# SCO1860 (Secreted protein) in Streptomyces coelicolor

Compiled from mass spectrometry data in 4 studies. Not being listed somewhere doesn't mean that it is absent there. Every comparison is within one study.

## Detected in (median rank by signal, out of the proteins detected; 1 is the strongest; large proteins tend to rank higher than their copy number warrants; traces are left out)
• cultured cells	no. 260 of 1900 (4 studies, 72 to 900)

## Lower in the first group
• mycelium of Streptomyces coelicolor M1152 from batch fermentations vs mycelium of Streptomyces coelicolor M145 from batch fermentations; M1152 vs M145 at 33 h after inoculation: 1.7x (n=3)
• Streptomyces coelicolor colonies grown on SFM agar; strain 2H1I vs wild type: 9.3x (n=3)
• Streptomyces coelicolor colonies grown on SFM agar; strain 9H1A vs wild type: 28x (n=3)